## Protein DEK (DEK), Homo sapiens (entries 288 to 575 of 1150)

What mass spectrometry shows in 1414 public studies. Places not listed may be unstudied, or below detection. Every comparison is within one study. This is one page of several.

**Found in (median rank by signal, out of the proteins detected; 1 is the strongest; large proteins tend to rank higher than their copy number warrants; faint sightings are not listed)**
• OSU-CLL cells | rank 280 of 840 (1 study)
• HFFF-TERT fibroblasts (Homo sapiens with human cytomegalovirus) | rank 730 of 5800 (1 study)
• bone marrow leukemic blasts | rank 450 of 2200 (1 study)
• THP-1 cells (Homo sapiens with Semliki Forest virus) | rank 680 of 4900 (1 study)
• LM2 cells | rank 830 of 7400 (1 study)
• skin tumor | rank 780 of 6500 (1 study)
• A2780 cells | rank 760 of 6100 (4 studies, 370 to 900)
• OCI-AML3 cells | rank 640 of 4300 (3 studies, 260 to 700)
• SET-2 cells | rank 750 of 5900 (1 study)
• SU.86.86 cells | rank 860 of 7900 (1 study)
• patient-derived tumoroids | rank 790 of 6600 (1 study)
• A549-ACE2 cells (Homo sapiens with Severe acute respiratory syndrome coronavirus 2) | rank 740 of 5700 (3 studies, 710 to 1600)
• LUHMES cells | rank 670 of 4700 (2 studies, 590 to 750)
• SK-N-SH cells | rank 560 of 3300 (1 study)
• tumor pericytes | rank 730 of 5600 (1 study)
• HFE cells | rank 400 of 1700 (1 study)
• OKF6/TERT1 cells | rank 630 of 4100 (1 study)
• HBEC3-KT cells | rank 670 of 4600 (1 study)
• hTERT-BJ-5ta fibroblasts | rank 470 of 2300 (1 study)
• SF188 cells | rank 520 of 2800 (1 study)
• P12-ICHIKAWA cells | rank 570 of 3300 (1 study)
• HCT-15 cells | rank 760 of 5900 (2 studies, 180 to 1300)
• monocytes (Homo sapiens with Zika virus) | rank 530 of 2800 (1 study)
• PEER cells | rank 580 of 3400 (1 study)
• AGS cells | rank 720 of 5300 (3 studies, 720 to 880)
• SK-N-SH cells (Homo sapiens with West Nile virus) | rank 560 of 3200 (1 study)
• H1688 cells | rank 470 of 2200 (1 study)
• NCI-H1975 cells | rank 740 of 5500 (2 studies, 620 to 870)
• endometrium | rank 630 of 4000 (1 study)
• LX-2 cells | rank 860 of 7300 (2 studies, 590 to 1100)
• bone marrow | rank 620 of 3800 (2 studies, 330 to 920)
• DU145 cells | rank 790 of 6200 (2 studies, 520 to 1100)
• NB1 cells | rank 920 of 8300 (2 studies, 690 to 1200)
• SW48 cells | rank 590 of 3400 (1 study)
• Huh7 cells (Homo sapiens with Severe acute respiratory syndrome coronavirus 2) | rank 780 of 5900 (2 studies, 750 to 800)
• retina | rank 650 of 4100 (2 studies, 390 to 900)
• NT2-D1 cells | rank 700 of 4800 (1 study)
• ME-1 cells | rank 770 of 5800 (1 study)
• A549 cells (Homo sapiens with Human adenovirus C serotype 5) | rank 760 of 5600 (1 study)
• KM12SM cells | rank 830 of 6700 (1 study)
• HFFF-TERT fibroblasts | rank 850 of 6900 (2 studies, 580 to 1100)
• Hep3B2.1-7 cells | rank 830 of 6600 (1 study)
• MNT-1 cells | rank 780 of 5800 (2 studies, 700 to 860)
• SK-MEL-28 cells | rank 860 of 7000 (2 studies, 700 to 1000)
• BJ-5ta cells | rank 820 of 6400 (1 study)
• RPMI-8226 cells | rank 720 of 4900 (3 studies, 470 to 810)
• HFFF-TERT fibroblasts (Homo sapiens with Vaccinia virus) | rank 860 of 6900 (2 studies, 600 to 1100)
• VCaP cells | rank 810 of 6300 (2 studies, 710 to 920)
• HaCaT cells | rank 490 of 2300 (10 studies, middle half 400 to 610)
• U937 cells | rank 750 of 5400 (6 studies, 370 to 920)
• Panc-1 cells | rank 750 of 5300 (9 studies, middle half 660 to 900)
• low-density neutrophils | rank 590 of 3200 (1 study)
• MDA-MB-435 cells | rank 470 of 2000 (1 study)
• D283 Med cells | rank 1000 of 9600 (1 study)
• SK-N-SH cells (Homo sapiens with Japanese encephalitis virus) | rank 590 of 3200 (1 study)
• NCI-H2030 cells | rank 780 of 5600 (2 studies, 450 to 1100)
• myotubes | rank 720 of 4800 (1 study)
• proximal tubular epithelial cells | rank 830 of 6400 (1 study)
• KBM-7 cells | rank 900 of 7500 (1 study)
• DKFZ-BT40 cells | rank 780 of 5600 (1 study)
• HUVEC-CS cells | rank 800 of 5900 (1 study)
• SW480 and SW620 cells | rank 630 of 3700 (1 study)
• Calu-3 cells (Homo sapiens with Severe acute respiratory syndrome coronavirus 2) | rank 900 of 7400 (4 studies, 690 to 950)
• AsPC-1 cells | rank 660 of 4000 (3 studies, 600 to 810)
• CCRF-CEM cells | rank 630 of 3600 (1 study)
• MCF7-TR cells | rank 380 of 1300 (1 study)
• liver sinusoidal endothelial cells | rank 870 of 6800 (1 study)
• NB4 cells | rank 740 of 4900 (2 studies, 630 to 850)
• HSB-2 cells | rank 610 of 3300 (1 study)
• KM12L4a cells | rank 800 of 5600 (1 study)
• umbilical cord blood | rank 500 of 2200 (1 study)
• MIA PaCa-2 cells | rank 760 of 5200 (12 studies, middle half 620 to 860)
• SU-DIPGXIII cells | rank 550 of 2600 (1 study)
• MCF7 and T47D cells | rank 920 of 7400 (1 study)
• MM.1S cells | rank 810 of 5600 (8 studies, middle half 720 to 840)
• H4 neuroglioma cells | rank 640 of 3500 (1 study)
• THP-1 cells | rank 720 of 4400 (20 studies, middle half 480 to 810)
• U1 cells (Homo sapiens with Human immunodeficiency virus 1) | rank 870 of 6400 (1 study)
• neutrophils | rank 580 of 2900 (5 studies, 260 to 1100)
• colon cancer cells | rank 850 of 6100 (1 study)
• A549 cells | rank 860 of 6200 (30 studies, middle half 680 to 970)
• Caco-2 cells (Homo sapiens with Severe acute respiratory syndrome coronavirus 2) | rank 780 of 5100 (4 studies, 500 to 940)
• SK-N-BE(2)-C cells | rank 750 of 4700 (1 study)
• QBI-293 cells | rank 920 of 7000 (1 study)
• SD-1 cells | rank 830 of 5700 (1 study)
• cholangiocytes | rank 950 of 7500 (1 study)
• DLD-1 cells | rank 680 of 3800 (9 studies, middle half 570 to 710)
• CHLA-266 cells | rank 580 of 2700 (1 study)
• MOLT-16 cells | rank 640 of 3400 (1 study)
• OCI-AML5 cells | rank 850 of 5900 (1 study)
• NP/inner annulus fibrosus | rank 350 of 990 (1 study)
• SK-OV-3 cells | rank 700 of 3900 (5 studies, 290 to 920)
• RPTEC/TERT1 cells | rank 640 of 3300 (2 studies, 580 to 710)
• RPE1 cells | rank 620 of 3000 (5 studies, 520 to 1000)
• PC-3 cells | rank 900 of 6400 (9 studies, middle half 700 to 1200)
• UMRC-2 cells | rank 550 of 2400 (1 study)
• synovial membrane | rank 940 of 7000 (1 study)
• U2OS cells | rank 780 of 4800 (20 studies, middle half 590 to 1000)
• colon organoids | rank 650 of 3300 (3 studies, 650 to 1400)
• fibroblasts | rank 860 of 5700 (6 studies, 220 to 2700)
• KM12C cells | rank 930 of 6800 (1 study)
• CD8+ T cells | rank 520 of 2100 (3 studies, 390 to 730)
• HMy2.C1R cells | rank 1000 of 7700 (1 study)
• PL45 cells | rank 570 of 2500 (1 study)
• pancreatic stellate cells | rank 740 of 4200 (1 study)
• T47D cells | rank 740 of 4300 (8 studies, middle half 580 to 1000)
• U251 cells | rank 840 of 5400 (3 studies, 350 to 1200)
• pericytes | rank 930 of 6500 (1 study)
• ovarian carcinoma | rank 770 of 4400 (1 study)
• RD cells (Homo sapiens with Enterovirus A71) | rank 590 of 2600 (1 study)
• THP-1 macrophages (Homo sapiens with Vaccinia virus) | rank 980 of 7200 (1 study)
• LOUCY cells | rank 700 of 3600 (1 study)
• brain endothelial cells | rank 1100 of 8500 (1 study)
• THP-1 cells (Homo sapiens with Mycobacterium marinum) | rank 640 of 3100 (1 study)
• MEL202 R625G-DEG cells | rank 1000 of 7900 (1 study)
• dermal microvascular endothelial cells | rank 950 of 6700 (2 studies, 730 to 1200)
• LM3 cells | rank 850 of 5300 (1 study)
• SNU-423 cells | rank 950 of 6600 (1 study)
• HFF-1 cells (Homo sapiens with Human betaherpesvirus 5) | rank 840 of 5100 (1 study)
• kidney tubular epithelial cells | rank 1100 of 9200 (1 study)
• conventional CD4+ T cells | rank 640 of 3000 (1 study)
• astrocytes (Homo sapiens with Human immunodeficiency virus 1 with Severe acute respiratory syndrome coronavirus 2) | rank 880 of 5600 (1 study)
• induced neurons | rank 910 of 5900 (5 studies, 260 to 1400)
• HFFF-TERT fibroblasts (Homo sapiens with Human betaherpesvirus 5) | rank 1000 of 7000 (2 studies, 860 to 1100)
• intracellular in epithelial cells (Pseudomonas aeruginosa with Homo sapiens) | rank 780 of 4200 (1 study)
• stem cell-derived cardiomyocyte aggregates | rank 750 of 4000 (1 study)
• WM-266-4 cells | rank 590 of 2500 (1 study)
• HFFF2 cells (Homo sapiens with Human betaherpesvirus 5) | rank 990 of 6800 (1 study)
• MelJuSo cells | rank 850 of 5000 (2 studies, 780 to 930)
• limbal epithelial stem cells | rank 770 of 4100 (1 study)
• MD55A3 cells | rank 1100 of 7700 (1 study)
• mammary xenograft tumor (Homo sapiens with Mus musculus) | rank 1100 of 8100 (1 study)
• iPS cells | rank 750 of 3800 (4 studies, 700 to 770)
• Ewing sarcoma cells | rank 1000 of 7300 (1 study)
• aortic smooth muscle cells | rank 880 of 5300 (1 study)
• T2 cells | rank 830 of 4700 (1 study)
• neuroepithelial stem cells | rank 690 of 3200 (1 study)
• SiHa cells (Homo sapiens with Human papillomavirus type 16) | rank 760 of 3900 (1 study)
• HK-2 cells | rank 830 of 4600 (2 studies, 800 to 860)
• CD3+ T cells | rank 680 of 3100 (1 study)
• BT-20 cells | rank 950 of 6000 (2 studies, 590 to 1300)
• Kasumi-1 cells | rank 820 of 4500 (3 studies, 450 to 1500)
• circulating osteoprogenitor cells | rank 660 of 2900 (1 study)
• Huh7 cells (Homo sapiens with MERS coronavirus) | rank 1000 of 6900 (1 study)
• cancer-associated fibroblasts | rank 1000 of 6700 (2 studies, 580 to 1400)
• A549 cells (Homo sapiens with Influenza B virus) | rank 900 of 5300 (1 study)
• HUVEC | rank 980 of 6300 (6 studies, 720 to 1300)
• LS1034 cells | rank 1100 of 7900 (1 study)
• MEG-01 cells | rank 1100 of 7300 (2 studies, 580 to 1500)
• HepAD38 cells | rank 830 of 4400 (1 study)
• BT40 cells | rank 850 of 4600 (1 study)
• colorectal adenoma | rank 900 of 5200 (2 studies, 700 to 1100)
• KMS-34 cells | rank 860 of 4700 (1 study)
• 3D bone model | rank 730 of 3300 (1 study)
• pancreatic cancer cell lines | rank 750 of 3500 (1 study)
• prostate cancer cells | rank 850 of 4500 (4 studies, 520 to 960)
• osteoblasts | rank 1100 of 7100 (1 study)
• HCT116 cells | rank 910 of 5100 (34 studies, middle half 780 to 1200)
• SK-MEL-239 cells | rank 880 of 4700 (1 study)
• OCI cells | rank 690 of 2900 (1 study)
• astrocytes (Homo sapiens with Severe acute respiratory syndrome coronavirus 2) | rank 960 of 5600 (1 study)
• kidney endothelial cells | rank 1200 of 8500 (1 study)
• tonsil | rank 780 of 3600 (2 studies, 490 to 1100)
• Caco-2 cells | rank 900 of 4900 (6 studies, 730 to 1800)
• WPMY-1 cells | rank 720 of 3100 (1 study)
• head and neck squamous cell carcinoma tumor | rank 1300 of 9200 (1 study)
• MDA-MB-436 cells | rank 530 of 1600 (1 study)
• MRC-5 cells | rank 780 of 3500 (1 study)
• mature monocyte-derived dendritic cells | rank 810 of 3800 (1 study)
• LNCaP cells | rank 930 of 5000 (8 studies, middle half 860 to 1000)
• tumor | rank 1000 of 6200 (1 study)
• intestinal organoid monolayers (Homo sapiens with microbial community) | rank 1100 of 6300 (1 study)
• oral squamous cell carcinoma | rank 900 of 4600 (1 study)
• intestine | rank 620 of 2200 (1 study)
• iPSC-derived astrocytes (Homo sapiens with JC polyomavirus) | rank 1200 of 7600 (1 study)
• HPAF-II cells | rank 700 of 2700 (3 studies, 690 to 880)
• ERα-CALUX cells | rank 930 of 4700 (1 study)
• bile duct | rank 920 of 4600 (1 study)
• endothelial cells | rank 700 of 2700 (2 studies, 460 to 930)
• OMM2.5 cells | rank 780 of 3400 (1 study)
• glioblastoma cells | rank 1100 of 6400 (5 studies, 510 to 1600)
• pancreatic islets | rank 930 of 4700 (3 studies, 760 to 1400)
• ovary | rank 810 of 3600 (2 studies, 800 to 830)
• mature monocyte-derived dendritic cells (Homo sapiens with human herpesvirus 1) | rank 830 of 3800 (1 study)
• monocyte-derived mature dendritic cells (Homo sapiens with Human alphaherpesvirus 1) | rank 850 of 3900 (1 study)
• adipose tissue mast cells | rank 740 of 3000 (1 study)
• vertebra | rank 1000 of 5700 (1 study)
• Huh1 cells | rank 1000 of 5900 (2 studies, 860 to 1200)
• jejunal enteroids | rank 1100 of 6700 (1 study)
• midbrain organoids | rank 910 of 4400 (2 studies, 860 to 960)
• articular chondrocytes | rank 1200 of 7200 (1 study)
• vertebra bone marrow | rank 1000 of 5400 (1 study)
• A549 cells (Homo sapiens with Severe acute respiratory syndrome coronavirus 2) | rank 880 of 4100 (4 studies, 530 to 990)
• monocyte-derived mature dendritic cells | rank 860 of 3900 (1 study)
• iPSC-derived retinal pigment epithelium | rank 1200 of 7600 (1 study)
• pelvis | rank 1000 of 5400 (1 study)
• THP-1 macrophages | rank 970 of 4800 (9 studies, middle half 740 to 1300)
• lentoid bodies | rank 1300 of 8700 (1 study)
• lateral ganglionic eminence | rank 390 of 770 (1 study)
• meibomian gland carcinoma cells | rank 870 of 3800 (1 study)
• brainstem organoids | rank 780 of 3000 (1 study)
• Capan-2 cells | rank 700 of 2400 (3 studies, 680 to 880)
• cerebellum | rank 870 of 3700 (4 studies, 850 to 1300)
• lung endothelial cells | rank 1300 of 8500 (1 study)
• A-498 cells | rank 1000 of 5300 (2 studies, 830 to 1300)
• ChiPS4 cells | rank 890 of 3900 (1 study)
• cortical plate | rank 730 of 2600 (1 study)
• differentiated neurons | rank 820 of 3200 (1 study)
• synovial fibroblasts | rank 920 of 4100 (2 studies, 300 to 1500)
• H1792 cells | rank 780 of 2900 (1 study)
• Hs 766T cells | rank 720 of 2400 (2 studies, 700 to 740)
• CFPAC-1 cells | rank 690 of 2200 (2 studies, 640 to 730)
• amniotic fluid cells | rank 760 of 2700 (1 study)
• exocrine pancreas | rank 1100 of 5800 (2 studies, 780 to 1500)
• KGN cells | rank 940 of 4100 (3 studies, 360 to 1200)
• N/TERT keratinocytes | rank 1000 of 4700 (1 study)
• BxPC-3 cells | rank 850 of 3300 (3 studies, 560 to 860)
• HPNE cells | rank 1000 of 4900 (1 study)
• AMO-1 cells | rank 930 of 3900 (2 studies, 640 to 1200)
• medial ganglionic eminence | rank 410 of 760 (1 study)
• SUIT-2 cells | rank 710 of 2300 (2 studies, 710 to 720)
• OE19 cells | rank 850 of 3200 (1 study)
• pelvis bone marrow | rank 1100 of 5500 (1 study)
• SNU-387 cells | rank 1200 of 6300 (2 studies, 700 to 1700)
• iPSC-derived neural stem cells (Homo sapiens with Zika virus) | rank 580 of 1500 (1 study)
• UM-UC-3 cells | rank 970 of 4100 (2 studies, 420 to 1500)
• MDA-MB-415 cells | rank 960 of 4000 (1 study)
• monocyte-derived mature dendritic cells (Homo sapiens with Human alphaherpesvirus 2) | rank 950 of 3900 (1 study)
• MKN cells | rank 720 of 2200 (1 study)
• differentiated SH-SY5Y cells | rank 560 of 1300 (1 study)
• HFFF2 cells | rank 1300 of 6700 (1 study)
• Caki-1 cells | rank 810 of 2800 (2 studies, 730 to 880)
• BT-474 cells | rank 1200 of 5800 (4 studies, 530 to 1600)
• A673 cells | rank 1200 of 5900 (2 studies, 970 to 1400)
• pluripotent stem cell-derived neurons | rank 980 of 4100 (1 study)
• 451Lu cells | rank 970 of 4000 (1 study)
• iPSC-derived cardiomyocytes | rank 1100 of 4600 (8 studies, middle half 580 to 1300)
• adipose-derived stem cells | rank 860 of 3100 (1 study)
• H226 cells | rank 870 of 3100 (1 study)
• HPDE cells | rank 780 of 2500 (1 study)
• dermal fibroblasts | rank 1100 of 5300 (10 studies, middle half 780 to 1600)
• mature monocyte-derived dendritic cells (Homo sapiens with human herpesvirus 2) | rank 960 of 3800 (1 study)
• gingival fibroblasts (Homo sapiens with Human alphaherpesvirus 1) | rank 1100 of 5200 (1 study)
• fibroblasts (Homo sapiens with human cytomegalovirus) | rank 1300 of 6600 (1 study)
• naive pluripotent stem cells | rank 1000 of 4300 (1 study)
• H1944 cells | rank 810 of 2700 (1 study)
• monocyte-derived dendritic cells | rank 730 of 2100 (1 study)
• lung tumor | rank 1100 of 4700 (5 studies, 980 to 1900)
• brain microvascular endothelial cells | rank 1100 of 4900 (5 studies, 540 to 1300)
• outer annulus fibrosus | rank 620 of 1500 (1 study)
• HFF-1 cells | rank 1100 of 4700 (4 studies, 850 to 1400)
• C1R cells | rank 760 of 2200 (1 study)
• NUGC cells | rank 760 of 2200 (1 study)
• A549-hACE2 cells | rank 1300 of 6700 (1 study)
• air-liquid interface bronchial epithelial cultures (Homo sapiens with Rhinovirus C) | rank 700 of 1900 (1 study)
• endothelial colony forming cells | rank 1500 of 8300 (1 study)
• SK-HEP-1 cells | rank 970 of 3600 (1 study)
• melanoma | rank 1400 of 7300 (3 studies, 1000 to 1600)
• placenta barrier model | rank 1400 of 7000 (1 study)
• MO3.13 cells | rank 660 of 1600 (3 studies, 480 to 1900)
• HPAC cells | rank 800 of 2400 (3 studies, 670 to 990)
• skin mast cells | rank 880 of 2900 (1 study)
• bone marrow-derived mesenchymal stromal cells | rank 420 of 650 (1 study)
• iPSC-derived myoblasts | rank 1200 of 5700 (1 study)
• olfactory mucosa | rank 950 of 3300 (1 study)
• liver endothelial cells | rank 1500 of 8400 (1 study)
• skin fibroblasts | rank 1000 of 4100 (9 studies, middle half 730 to 1400)
• iPSC-derived cortical neurons | rank 1200 of 5500 (2 studies, 370 to 2100)
• umbilical vein endothelial cells | rank 1200 of 5400 (5 studies, 530 to 1900)
• H292 cells | rank 670 of 1700 (1 study)
• skull bone marrow | rank 1100 of 4300 (1 study)
• A549-hACE2 cells (Homo sapiens with Severe acute respiratory syndrome coronavirus 2) | rank 1400 of 6700 (1 study)
• podocytes | rank 860 of 2700 (2 studies, 840 to 870)
• gingival epithelial cells | rank 560 of 1100 (1 study)
• monocyte-derived macrophages | rank 1200 of 5000 (8 studies, middle half 1100 to 1400)
• UPMM3 cells | rank 940 of 3200 (1 study)
• pancreatic tumor | rank 1500 of 7600 (3 studies, 1300 to 1600)
• OE33 cells | rank 1100 of 4600 (2 studies, 810 to 1400)
• lymphoblastoid cells | rank 1000 of 3600 (2 studies, 780 to 1200)
• ACHN cells | rank 980 of 3400 (1 study)
• H1975 cells | rank 920 of 3000 (1 study)
• skull | rank 1200 of 5100 (1 study)
• N/TERT-1 keratinocytes | rank 1400 of 6900 (1 study)
• high-grade glioma | rank 1000 of 3500 (2 studies, 950 to 1000)
• bone marrow plasma cells | rank 1300 of 5900 (1 study)
• breast tumor | rank 1000 of 3700 (8 studies, middle half 800 to 1500)
• Caki-2 cells | rank 980 of 3300 (1 study)
• ileum | rank 1000 of 3500 (1 study)